**rab15 (RAB15, member RAS oncogene family), Danio rerio [Q6DI36]**

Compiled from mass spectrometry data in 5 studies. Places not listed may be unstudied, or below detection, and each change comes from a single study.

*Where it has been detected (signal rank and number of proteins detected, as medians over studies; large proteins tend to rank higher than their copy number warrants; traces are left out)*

- embryo — no. 710 of 2700 (2 studies, 530 to 890)
- larval trunk — no. 1200 of 6800 (1 study)
- liver — no. 1500 of 5200 (1 study)

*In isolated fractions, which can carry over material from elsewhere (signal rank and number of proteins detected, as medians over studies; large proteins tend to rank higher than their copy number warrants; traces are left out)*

- lens, nucleus — no. 210 of 1500 (1 study)
- lens, cortex — no. 250 of 1600 (1 study)